**ZNF512, Zinc finger protein 512 in Gallus gallus [A0A8V0Y7S3]**

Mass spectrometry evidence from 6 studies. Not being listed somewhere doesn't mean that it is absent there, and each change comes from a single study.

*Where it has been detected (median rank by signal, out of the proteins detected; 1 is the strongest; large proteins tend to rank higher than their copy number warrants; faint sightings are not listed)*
  bursa of Fabricius (Gallus gallus with Reticuloendotheliosis virus) [#640 of 5600 (1 study)]
  midbrain [#2300 of 5800 (1 study)]
  chondrogenic micromass culture [#2400 of 5900 (1 study)]
  DT40 cells [#2400 of 5100 (2 studies, 2300 to 2500)]

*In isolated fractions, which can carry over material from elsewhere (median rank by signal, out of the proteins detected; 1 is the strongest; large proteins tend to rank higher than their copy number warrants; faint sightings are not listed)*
  cultured cells, chromosome scaffold [#32 of 300 (1 study)]
  DT40 cells, chromatin [#670 of 4200 (1 study)]